Title: aceF Acetyltransferase component of pyruvate dehydrogenase complex in Pseudomonas putida

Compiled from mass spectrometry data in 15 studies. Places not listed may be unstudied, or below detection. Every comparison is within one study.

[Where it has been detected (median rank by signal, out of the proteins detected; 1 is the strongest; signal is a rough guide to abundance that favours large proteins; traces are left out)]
cultured cells — rank 69 of 2000 (14 studies, middle half 53 to 100)

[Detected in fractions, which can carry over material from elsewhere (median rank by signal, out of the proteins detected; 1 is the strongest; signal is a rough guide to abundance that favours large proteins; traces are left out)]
cultured cells, membranes — rank 43 of 2400 (1 study)

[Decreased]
2-aminoethylphosphonate as sole phosphorus source vs low phosphate — membrane-enriched fraction of cultured Pseudomonas putida BIRD-1 ΔaepXVW mutant cells — 1.5x (n=3)
acetate vs glucose as carbon source — Pseudomonas putida KT2440 wild-type strain cultures — 2.1x (n=3)
glucose with acetate vs glucose alone — Pseudomonas putida KT2440 wild-type strain cultures — 2x (n=3)
CRISPRi PP_0812+PP_0813+PP_4189 vs control strain — Pseudomonas putida KT2440 CRISPRi strains engineered for isoprenol production — 1.5x (n=3)
acetate vs glucose as sole carbon source — rhamnolipid-producing Pseudomonas putida JAG1 (KT2440 derivative) cells grown in M9 mineral medium — 2.9x (n=5)